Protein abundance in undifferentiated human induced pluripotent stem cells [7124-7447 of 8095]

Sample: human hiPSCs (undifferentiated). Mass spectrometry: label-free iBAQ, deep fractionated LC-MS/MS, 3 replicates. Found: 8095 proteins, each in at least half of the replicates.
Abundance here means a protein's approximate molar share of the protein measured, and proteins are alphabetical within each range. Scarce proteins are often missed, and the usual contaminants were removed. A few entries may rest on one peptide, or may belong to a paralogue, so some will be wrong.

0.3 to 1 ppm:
Gene	Protein id	Name
ABCA1	O95477	Phospholipid-transporting ATPase ABCA1
ABHD3	Q8WU67	Phospholipase ABHD3
ACTL6B	O94805	Actin-like protein 6B
ACTR6	Q9GZN1	Actin-related protein 6
ADCY9	O60503	Adenylate cyclase type 9
ADGRB1	O14514	Adhesion G protein-coupled receptor B1
ADRA2A	P08913	Alpha-2A adrenergic receptor
AFF3	P51826	AF4/FMR2 family member 3
AFF4	Q9UHB7	AF4/FMR2 family member 4
AK5	Q9Y6K8	Adenylate kinase isoenzyme 5
AKT3	Q9Y243	RAC-gamma serine/threonine-protein kinase
ALG12	Q9BV10	Dol-P-Man:Man(7)GlcNAc(2)-PP-Dol alpha-1,6-mannosyltransferase
AMACR	Q9UHK6	Alpha-methylacyl-CoA racemase
AMN1	Q8IY45	Protein AMN1 homolog
AMOT	Q4VCS5	Angiomotin
ANKRD16	Q6P6B7	Ankyrin repeat domain-containing protein 16
ANKRD27	Q96NW4	Ankyrin repeat domain-containing protein 27
ANKRD39	Q53RE8	Ankyrin repeat domain-containing protein 39
ARB2A	Q8WUF8	Cotranscriptional regulator ARB2A
ARHGAP26	Q9UNA1	Rho GTPase-activating protein 26
ARHGEF19	Q8IW93	Rho guanine nucleotide exchange factor 19
ARHGEF26	Q96DR7	Rho guanine nucleotide exchange factor 26
ARHGEF6	Q15052	Rho guanine nucleotide exchange factor 6
ARMC5	Q96C12	Armadillo repeat-containing protein 5
ASB1	Q9Y576	Ankyrin repeat and SOCS box protein 1
ATP2B3	Q16720	Plasma membrane calcium-transporting ATPase 3
ATRAID	Q6UW56	All-trans retinoic acid-induced differentiation factor
AXL	P30530	Tyrosine-protein kinase receptor UFO
AZI2	Q9H6S1	5-azacytidine-induced protein 2
B3GLCT	Q6Y288	Beta-1,3-glucosyltransferase
BANP	Q8N9N5	Protein BANP
BCLAF3	A2AJT9	BCLAF1 and THRAP3 family member 3
BCOR	Q6W2J9	BCL-6 corepressor
BLOC1S4	Q9NUP1	Biogenesis of lysosome-related organelles complex 1 subunit 4
BNC2	Q6ZN30	Zinc finger protein basonuclin-2
BOLA3	Q53S33	BolA-like protein 3
BTRC	Q9Y297	F-box/WD repeat-containing protein 1A
C9orf85	Q96MD7	Uncharacterized protein C9orf85
CAMKK1	Q8N5S9	Calcium/calmodulin-dependent protein kinase kinase 1
CARD8	Q9Y2G2	Caspase recruitment domain-containing protein 8
CAVIN1	Q6NZI2	Caveolae-associated protein 1
CCDC120	Q96HB5	Coiled-coil domain-containing protein 120
CCDC14	Q49A88	Coiled-coil domain-containing protein 14
CCDC186	Q7Z3E2	Coiled-coil domain-containing protein 186
CCDC77	Q9BR77	Coiled-coil domain-containing protein 77
CCM2	Q9BSQ5	Cerebral cavernous malformations 2 protein
CCNDBP1	O95273	Cyclin-D1-binding protein 1
CCNY	Q8ND76	Cyclin-Y
CD44	P16070	CD44 antigen
CDC45	O75419	Cell division control protein 45 homolog
CDH10	Q9Y6N8	Cadherin-10
CDKN2C	P42773	Cyclin-dependent kinase 4 inhibitor C
CELF3	Q5SZQ8	CUGBP Elav-like family member 3
CELSR3	Q9NYQ7	Cadherin EGF LAG seven-pass G-type receptor 3
CENPX	A8MT69	Centromere protein X
CEP162	Q5TB80	Centrosomal protein of 162 kDa
CEP44	Q9C0F1	Centrosomal protein of 44 kDa
CFAP410	O43822	Cilia- and flagella-associated protein 410
CILP2	Q8IUL8	Cartilage intermediate layer protein 2
CLDND1	Q9NY35	Claudin domain-containing protein 1
CNEP1R1	Q8N9A8	Nuclear envelope phosphatase-regulatory subunit 1
CNIH2	Q6PI25	Protein cornichon homolog 2
COL1A1	P02452	Collagen alpha-1(I) chain
COMMD7	Q86VX2	COMM domain-containing protein 7
COQ4	Q9Y3A0	Ubiquinone biosynthesis protein COQ4 homolog, mitochondrial
COX8A	P10176	Cytochrome c oxidase subunit 8A, mitochondrial
CPEB4	Q17RY0	Cytoplasmic polyadenylation element-binding protein 4
CPLX1	O14810	Complexin-1
CRLS1	Q9UJA2	Cardiolipin synthase (CMP-forming)
CRY2	Q49AN0	Cryptochrome-2
CUL7	Q14999	Cullin-7
DDHD1	Q8NEL9	Phospholipase DDHD1
DDHD2	O94830	Triacylglycerol hydrolase DDHD2
DENND2B	P78524	DENN domain-containing protein 2B
DENND4B	O75064	DENN domain-containing protein 4B
DENND6A	Q8IWF6	Protein DENND6A
DIPK1B	Q5VUD6	Divergent protein kinase domain 1B
DMWD	Q09019	Dystrophia myotonica WD repeat-containing protein
DNAH11	Q96DT5	Dynein axonemal heavy chain 11
DNAJB14	Q8TBM8	DnaJ homolog subfamily B member 14
DNAJB9	Q9UBS3	DnaJ homolog subfamily B member 9
DNER	Q8NFT8	Delta and Notch-like epidermal growth factor-related receptor
DPAGT1	Q9H3H5	UDP-N-acetylglucosamine--dolichyl-phosphate N-acetylglucosaminephosphotransferase
DSCAM	O60469	Cell adhesion molecule DSCAM
DTD2	Q96FN9	D-aminoacyl-tRNA deacylase 2
DTX2	Q86UW9	Probable E3 ubiquitin-protein ligase DTX2
DUSP16	Q9BY84	Dual specificity protein phosphatase 16
DUSP6	Q16828	Dual specificity protein phosphatase 6
DYNLT3	P51808	Dynein light chain Tctex-type 3
EDNRB	P24530	Endothelin receptor type B
EFEMP1	Q12805	EGF-containing fibulin-like extracellular matrix protein 1
EFNB3	Q15768	Ephrin-B3
EIF2AK3	Q9NZJ5	Eukaryotic translation initiation factor 2-alpha kinase 3
ENOX1	Q8TC92	Ecto-NOX disulfide-thiol exchanger 1
ENPP4	Q9Y6X5	Bis(5'-adenosyl)-triphosphatase ENPP4
EPS8	Q12929	Epidermal growth factor receptor kinase substrate 8
ERAP2	Q6P179	Endoplasmic reticulum aminopeptidase 2
ERBB3	P21860	Receptor tyrosine-protein kinase erbB-3
FAAH	O00519	Fatty-acid amide hydrolase 1
FAM171A1	Q5VUB5	Protein FAM171A1
FANCB	Q8NB91	Fanconi anemia group B protein
FBXL16	Q8N461	F-box/LRR-repeat protein 16
FBXW2	Q9UKT8	F-box/WD repeat-containing protein 2
FCSK	Q8N0W3	L-fucose kinase
FGD6	Q6ZV73	FYVE, RhoGEF and PH domain-containing protein 6
FGFR1OP2	Q9NVK5	FGFR1 oncogene partner 2
FHDC1	Q9C0D6	FH2 domain-containing protein 1
FHOD3	Q2V2M9	FH1/FH2 domain-containing protein 3
FOXD4	Q12950	Forkhead box protein D4
FRMD5	Q7Z6J6	FERM domain-containing protein 5
FYCO1	Q9BQS8	FYVE and coiled-coil domain-containing protein 1
GABBR1	Q9UBS5	Gamma-aminobutyric acid type B receptor subunit 1
GAL3ST3	Q96A11	Galactose-3-O-sulfotransferase 3
GARNL3	Q5VVW2	GTPase-activating Rap/Ran-GAP domain-like protein 3
GDF15	Q99988	Growth/differentiation factor 15
GNG5	P63218	Guanine nucleotide-binding protein G(I)/G(S)/G(O) subunit gamma-5
GPATCH11	Q8N954	G patch domain-containing protein 11
GPNMB	Q14956	Transmembrane glycoprotein NMB
GRB14	Q14449	Growth factor receptor-bound protein 14
GRHL2	Q6ISB3	Grainyhead-like protein 2 homolog
GRID2	O43424	Glutamate receptor ionotropic, delta-2
GSTA4	O15217	Glutathione S-transferase A4
GTF2H3	Q13889	General transcription factor IIH subunit 3
GUSB	P08236	Beta-glucuronidase
H2BK1	A0A2R8Y619	Histone H2B type 2-K1
HACD1	B0YJ81	Very-long-chain (3R)-3-hydroxyacyl-CoA dehydratase 1
HGFAC	Q04756	Hepatocyte growth factor activator serine protease
HTRA3	P83110	Serine protease HTRA3
IAH1	Q2TAA2	Isoamyl acetate-hydrolyzing esterase 1 homolog
IDO1	P14902	Indoleamine 2,3-dioxygenase 1
IFT88	Q13099	Intraflagellar transport protein 88 homolog
IGDCC4	Q8TDY8	Immunoglobulin superfamily DCC subclass member 4
INAVA	Q3KP66	Innate immunity activator protein
INSR	P06213	Insulin receptor
IP6K2	Q9UHH9	Inositol hexakisphosphate kinase 2
IQSEC2	Q5JU85	IQ motif and SEC7 domain-containing protein 2
JADE2	Q9NQC1	E3 ubiquitin-protein ligase Jade-2
KAT6A	Q92794	Histone acetyltransferase KAT6A
KCTD2	Q14681	BTB/POZ domain-containing protein KCTD2
KIF17	Q9P2E2	Kinesin-like protein KIF17
KLF13	Q9Y2Y9	Krueppel-like factor 13
KLHL12	Q53G59	Kelch-like protein 12
KLHL13	Q9P2N7	Kelch-like protein 13
KLHL26	Q53HC5	Kelch-like protein 26
KLHL5	Q96PQ7	Kelch-like protein 5
KMT5B	Q4FZB7	Histone-lysine N-methyltransferase KMT5B
KPNA5	O15131	Importin subunit alpha-6
LATS1	O95835	Serine/threonine-protein kinase LATS1
LDLRAP1	Q5SW96	Low density lipoprotein receptor adapter protein 1
LGI2	Q8N0V4	Leucine-rich repeat LGI family member 2
LIN9	Q5TKA1	Protein lin-9 homolog
LIPG	Q9Y5X9	Endothelial lipase
LPAR2	Q9HBW0	Lysophosphatidic acid receptor 2
LRP8	Q14114	Low-density lipoprotein receptor-related protein 8
MAP7D2	Q96T17	MAP7 domain-containing protein 2
MAPK4	P31152	Mitogen-activated protein kinase 4
MARF1	Q9Y4F3	Meiosis regulator and mRNA stability factor 1
MBD1	Q9UIS9	Methyl-CpG-binding domain protein 1
MBTPS2	O43462	Membrane-bound transcription factor site-2 protease
MCOLN1	Q9GZU1	Mucolipin-1
MEGF10	Q96KG7	Multiple epidermal growth factor-like domains protein 10
MGLL	Q99685	Monoglyceride lipase
MIPOL1	Q8TD10	Mirror-image polydactyly gene 1 protein
MLX	Q9UH92	Max-like protein X
MND1	Q9BWT6	Meiotic nuclear division protein 1 homolog
MPP3	Q13368	MAGUK p55 subfamily member 3
MRPL52	Q86TS9	Large ribosomal subunit protein mL52
MSH4	O15457	MutS protein homolog 4
MTERF1	Q99551	Transcription termination factor 1, mitochondrial
MTMR10	Q9NXD2	Myotubularin-related protein 10
MTRF1	O75570	Peptide chain release factor 1, mitochondrial
MTSS2	Q765P7	Protein MTSS 2
MVB12B	Q9H7P6	Multivesicular body subunit 12B
MYORG	Q6NSJ0	Myogenesis-regulating glycosidase
MZT2A	Q6P582	Mitotic-spindle organizing protein 2A
NAV3	Q8IVL0	Neuron navigator 3
NFKBIE	O00221	NF-kappa-B inhibitor epsilon
NGRN	Q9NPE2	Neugrin
NHLRC3	Q5JS37	NHL repeat-containing protein 3
NID2	Q14112	Nidogen-2
NKAP	Q8N5F7	NF-kappa-B-activating protein
NRDE2	Q9H7Z3	Nuclear exosome regulator NRDE2
NSMF	Q6X4W1	NMDA receptor synaptonuclear signaling and neuronal migration factor
NSUN3	Q9H649	tRNA (cytosine(34)-C(5))-methyltransferase, mitochondrial
ODF2	Q5BJF6	Outer dense fiber protein 2
ODF2L	Q9ULJ1	Protein BCAP
PCDH11X	Q9BZA7	Protocadherin-11 X-linked
PCIF1	Q9H4Z3	mRNA (2'-O-methyladenosine-N(6)-)-methyltransferase
PCMTD2	Q9NV79	Protein-L-isoaspartate O-methyltransferase domain-containing protein 2
PCTP	Q9UKL6	Phosphatidylcholine transfer protein
PEX7	O00628	Peroxisomal targeting signal 2 receptor
PGAP4	Q9BRR3	GPI-N-acetylgalactosamine transferase PGAP4
PHF20L1	A8MW92	PHD finger protein 20-like protein 1
PHLDA1	Q8WV24	Pleckstrin homology-like domain family A member 1
PHYHIP	Q92561	Phytanoyl-CoA hydroxylase-interacting protein
PIAS3	Q9Y6X2	E3 SUMO-protein ligase PIAS3
PIGW	Q7Z7B1	Glucosaminyl-phosphatidylinositol-acyltransferase PIGW
PIK3CA	P42336	Phosphatidylinositol 4,5-bisphosphate 3-kinase catalytic subunit alpha isoform
PIK3CB	P42338	Phosphatidylinositol 4,5-bisphosphate 3-kinase catalytic subunit beta isoform
PLEKHG4B	Q96PX9	Pleckstrin homology domain-containing family G member 4B
PLEKHJ1	Q9NW61	Pleckstrin homology domain-containing family J member 1
PNMA6A	P0CW24	Paraneoplastic antigen-like protein 6A
PNPLA4	P41247	Patatin-like phospholipase domain-containing protein 4
POLR1F	Q3B726	DNA-directed RNA polymerase I subunit RPA43
POSTN	Q15063	Periostin
PPDPF	Q9H3Y8	Pancreatic progenitor cell differentiation and proliferation factor
PPL	O60437	Periplakin
PPP1R1A	Q13522	Protein phosphatase 1 regulatory subunit 1A
PRKAA2	P54646	5'-AMP-activated protein kinase catalytic subunit alpha-2
PRKAB2	O43741	5'-AMP-activated protein kinase subunit beta-2
PTPN6	P29350	Tyrosine-protein phosphatase non-receptor type 6
PUS3	Q9BZE2	tRNA pseudouridine(38/39) synthase
PXMP4	Q9Y6I8	Peroxisomal membrane protein 4
RAB11A	P62491	Ras-related protein Rab-11A
RAB3IP	Q96QF0	Rab-3A-interacting protein
RASGRP2	Q7LDG7	RAS guanyl-releasing protein 2
RBMX2	Q9Y388	RNA-binding motif protein, X-linked 2
RC3H1	Q5TC82	Roquin-1
RC3H2	Q9HBD1	Roquin-2
RFTN1	Q14699	Raftlin
RFX5	P48382	DNA-binding protein RFX5
RGPD5	Q99666	RANBP2-like and GRIP domain-containing protein 5/6
RGS7	P49802	Regulator of G-protein signaling 7
RILPL1	Q5EBL4	RILP-like protein 1
RNF10	Q8N5U6	E3 ubiquitin-protein ligase RNF10
RNF130	Q86XS8	E3 ubiquitin-protein ligase RNF130
RNF216	Q9NWF9	E3 ubiquitin-protein ligase RNF216
RNF41	Q9H4P4	E3 ubiquitin-protein ligase NRDP1
RNF8	O76064	E3 ubiquitin-protein ligase RNF8
RPS6KA6	Q9UK32	Ribosomal protein S6 kinase alpha-6
RUNDC1	Q96C34	RUN domain-containing protein 1
S100PBP	Q96BU1	S100P-binding protein
SANBR	Q6NSI8	SANT and BTB domain regulator of class switch recombination
SCRN3	Q0VDG4	Secernin-3
SEC14L2	O76054	SEC14-like protein 2
SEMA4G	Q9NTN9	Semaphorin-4G
SEMA5B	Q9P283	Semaphorin-5B
SEMA6D	Q8NFY4	Semaphorin-6D
SEMA7A	O75326	Semaphorin-7A
SERPINA6	P08185	Corticosteroid-binding globulin
SESN1	Q9Y6P5	Sestrin-1
SGCE	O43556	Epsilon-sarcoglycan
SGF29	Q96ES7	SAGA-associated factor 29
SGIP1	Q9BQI5	SH3-containing GRB2-like protein 3-interacting protein 1
SH2D5	Q6ZV89	SH2 domain-containing protein 5
SHOC2	Q9UQ13	Leucine-rich repeat protein SHOC-2
SIAE	Q9HAT2	Sialate O-acetylesterase
SIRPA	P78324	Tyrosine-protein phosphatase non-receptor type substrate 1
SIVA1	O15304	Apoptosis regulatory protein Siva
SLC12A5	Q9H2X9	Solute carrier family 12 member 5
SLC25A28	Q96A46	Mitoferrin-2
SLC2A13	Q96QE2	Proton myo-inositol cotransporter
SLC6A11	P48066	Sodium- and chloride-dependent GABA transporter 3
SLC7A14	Q8TBB6	Solute carrier family 7 member 14
SMIM10L1	P0DMW3	Small integral membrane protein 10-like protein 1
SNAP47	Q5SQN1	Synaptosomal-associated protein 47
SNRK	Q9NRH2	SNF-related serine/threonine-protein kinase
SOS2	Q07890	Son of sevenless homolog 2
SP3	Q02447	Transcription factor Sp3
SPARCL1	Q14515	SPARC-like protein 1
SPATA20	Q8TB22	Spermatogenesis-associated protein 20
SPHK2	Q9NRA0	Sphingosine kinase 2
SPN	P16150	Leukosialin
SPR	P35270	Sepiapterin reductase
SPRYD7	Q5W111	SPRY domain-containing protein 7
ST3GAL2	Q16842	CMP-N-acetylneuraminate-beta-galactosamide-alpha-2,3-sialyltransferase 2
ST8SIA1	Q92185	Alpha-N-acetylneuraminide alpha-2,8-sialyltransferase
ST8SIA3	O43173	Alpha-N-acetylneuraminate alpha-2,8-sialyltransferase ST8SIA3
STAP2	Q9UGK3	Signal-transducing adaptor protein 2
STARD10	Q9Y365	START domain-containing protein 10
STC1	P52823	Stanniocalcin-1
STIL	Q15468	SCL-interrupting locus protein
STIM2	Q9P246	Stromal interaction molecule 2
STON1	Q9Y6Q2	Stonin-1
STRADA	Q7RTN6	STE20-related kinase adapter protein alpha
STXBP5	Q5T5C0	Syntaxin-binding protein 5
SYT13	Q7L8C5	Synaptotagmin-13
SYT5	O00445	Synaptotagmin-5
TAF8	Q7Z7C8	Transcription initiation factor TFIID subunit 8
TBC1D12	O60347	TBC1 domain family member 12
TBC1D8	O95759	TBC1 domain family member 8
TBL1X	O60907	F-box-like/WD repeat-containing protein TBL1X
TCEAL2	Q9H3H9	Transcription elongation factor A protein-like 2
TENT4A	Q5XG87	Terminal nucleotidyltransferase 4A
THAP9	Q9H5L6	DNA transposase THAP9
THBS3	P49746	Thrombospondin-3
THSD7B	Q9C0I4	Thrombospondin type-1 domain-containing protein 7B
TIAM1	Q13009	Rho guanine nucleotide exchange factor TIAM1
TMEM128	Q5BJH2	Transmembrane protein 128
TMEM245	Q9H330	Transmembrane protein 245
TMEM41A	Q96HV5	Transmembrane protein 41A
TMEM51	Q9NW97	Transmembrane protein 51
TMEM63A	O94886	Mechanosensitive cation channel TMEM63A
TNRC6A	Q8NDV7	Trinucleotide repeat-containing gene 6A protein
TRIAP1	O43715	TP53-regulated inhibitor of apoptosis 1
TRIM41	Q8WV44	E3 ubiquitin-protein ligase TRIM41
TSEN34	Q9BSV6	tRNA-splicing endonuclease subunit Sen34
TSHZ3	Q63HK5	Teashirt homolog 3
TTBK1	Q5TCY1	Tau-tubulin kinase 1
TTC14	Q96N46	Tetratricopeptide repeat protein 14
UBAC1	Q9BSL1	Ubiquitin-associated domain-containing protein 1
UBE2Q2	Q8WVN8	Ubiquitin-conjugating enzyme E2 Q2
UMAD1	C9J7I0	UBAP1-MVB12-associated (UMA)-domain containing protein 1
UNC13A	Q9UPW8	Protein unc-13 homolog A
VANGL1	Q8TAA9	Vang-like protein 1
VNN1	O95497	Pantetheinase
VPS37D	Q86XT2	Vacuolar protein sorting-associated protein 37D
WASF3	Q9UPY6	Actin-binding protein WASF3
YBEY	P58557	Endoribonuclease YbeY
YOD1	Q5VVQ6	Ubiquitin thioesterase OTU1
ZBED4	O75132	Zinc finger BED domain-containing protein 4
ZFP3	Q96NJ6	Zinc finger protein 3 homolog
ZGRF1	Q86YA3	5'-3' DNA helicase ZGRF1
ZMIZ2	Q8NF64	Zinc finger MIZ domain-containing protein 2
ZNF414	Q96IQ9	Zinc finger protein 414
ZNF417	Q8TAU3	Zinc finger protein 417
ZNF480	Q8WV37	Zinc finger protein 480
ZNF587B	E7ETH6	Zinc finger protein 587B
ZNF69	Q9UC07	Zinc finger protein 69
ZNF696	Q9H7X3	Zinc finger protein 696
ZNF746	Q6NUN9	Zinc finger protein 746
ZNF888	P0CJ79	Zinc finger protein 888
ZSCAN21	Q9Y5A6	Zinc finger and SCAN domain-containing protein 21
ZSWIM9	Q86XI8	Uncharacterized protein ZSWIM9